## Dpysl5 Dihydropyrimidinase-related protein 5 in Rattus norvegicus [Q9JHU0]

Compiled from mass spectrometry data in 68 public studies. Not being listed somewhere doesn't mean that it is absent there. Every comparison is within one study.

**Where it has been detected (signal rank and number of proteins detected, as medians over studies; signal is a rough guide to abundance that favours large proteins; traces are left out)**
• cortical neurons  rank 20 of 3300 (2 studies, 18 to 21)
• medial amygdala  rank 72 of 4500 (1 study)
• visual cortex  rank 80 of 1900 (1 study)
• trigeminal ganglion  rank 170 of 4800 (1 study)
• nucleus accumbens  rank 190 of 5900 (2 studies, 74 to 310)
• medial prefrontal cortex  rank 180 of 4500 (1 study)
• hippocampus  rank 200 of 4000 (11 studies, middle half 150 to 270)
• spinal cord  rank 260 of 5500 (4 studies, 190 to 790)
• cerebellar white matter  rank 250 of 4900 (1 study)
• neocortex  rank 220 of 3300 (1 study)
• brain  rank 220 of 3200 (9 studies, middle half 140 to 270)
• retina  rank 96 of 520 (2 studies, 85 to 110)
• lateral septum  rank 280 of 3800 (1 study)
• neurointermediate lobe of pituitary  rank 400 of 7400 (2 studies, 350 to 450)
• frontal cortex  rank 420 of 5800 (2 studies, 340 to 490)
• cerebellum molecular layer  rank 440 of 5100 (1 study)
• INS-1E cells  rank 500 of 6300 (2 studies, 320 to 670)
• spinal dorsal horn  rank 260 of 1700 (1 study)
• PC12 cells  rank 400 of 3600 (3 studies, 360 to 640)
• INS-1 cells  rank 580 of 5000 (1 study)
• cerebral cortex  rank 510 of 3900 (1 study)
• cultured neuronal cells  rank 720 of 6300 (1 study)
• INS-1 832/13 cells  rank 530 of 3200 (1 study)
• heart primordium  rank 1300 of 7200 (1 study)
• ependymal cells  rank 570 of 1100 (1 study)
• Sertoli cells  rank 1200 of 4400 (1 study)
• cochlea  rank 810 of 2000 (1 study)
• testis  rank 1000 of 3000 (4 studies, 960 to 1300)
• spermatocytes  rank 1300 of 4300 (1 study)
• spermatids  rank 1800 of 4200 (1 study)
• RCS cells  rank 1600 of 3400 (1 study)
• primitive heart tube  rank 2600 of 7100 (1 study)
• left atrium  rank 3200 of 5600 (1 study)
• right atrium  rank 3300 of 5700 (1 study)
• heart  rank 4600 of 6700 (1 study)

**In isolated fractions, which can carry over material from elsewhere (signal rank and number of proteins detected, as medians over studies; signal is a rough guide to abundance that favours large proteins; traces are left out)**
• cultured neurons, membranes  rank 34 of 2300 (1 study)
• hippocampus, synaptoneurosomes  rank 86 of 3800 (1 study)
• prefrontal cortex, cytosol  rank 67 of 1200 (2 studies)
• prefrontal cortex, non-synaptic mitochondria  rank 80 of 960 (1 study)
• prefrontal cortex, synaptosol  rank 82 of 850 (1 study)
• striatum, membranes  rank 180 of 2400 (1 study)
• INS-1E cells, cytoplasm  rank 450 of 6800 (1 study)
• frontal cortex, synaptosomes  rank 470 of 6700 (1 study)
• hippocampus, synaptosomes  rank 310 of 2100 (1 study)
• INS-1E cells, nucleus  rank 830 of 9300 (1 study)
• PC12 cells, culture medium  rank 360 of 1600 (2 studies, 300 to 420)
• prefrontal cortex, synaptosomes  rank 420 of 1800 (1 study)
• brain, synaptic vesicles  rank 680 of 3200 (1 study)

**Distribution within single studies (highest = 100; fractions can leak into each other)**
• brain 100, testis 11, lung 3
• testis 100, skeletal muscle 70, lung 9, kidney 6
• fractions of INS-1E cells: cytoplasm 100, nucleus 51, whole 46, membranes 5

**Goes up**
• rat primary oligodendrocyte precursor cells differentiated into oligodendrocytes in culture for 72 h after siRNA electroporation | Fbxw7 siRNA knockdown vs non-targeting control siRNA | 2.8× (n=5)

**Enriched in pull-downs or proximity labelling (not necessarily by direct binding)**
• GST-14-3-3 epsilon pull-downs from cortical neuron lysate of embryonic rats | wild-type 14-3-3 pull-down vs K49E mutant 14-3-3 pull-down, both with vehicle | 8× (n=3)

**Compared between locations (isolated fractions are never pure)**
• Rattus norvegicus brain | synaptic vesicle fraction vs synaptosome fraction | 6.6× lower (n=3)
• Rattus norvegicus INS-1E cells | cytoplasm vs total lysate | 1.6× higher (n=3)
• Rattus norvegicus INS-1E cells | membrane fraction vs total lysate | 9.1× lower (n=3)
• heart tissue of rats | left atrium vs left ventricle | 6.6× higher (n=3)
• Rattus norvegicus | liver vs brain | quantified only in brain (n=8, technical repeats)
• Rattus norvegicus | testis vs kidney | 16× higher (n=4)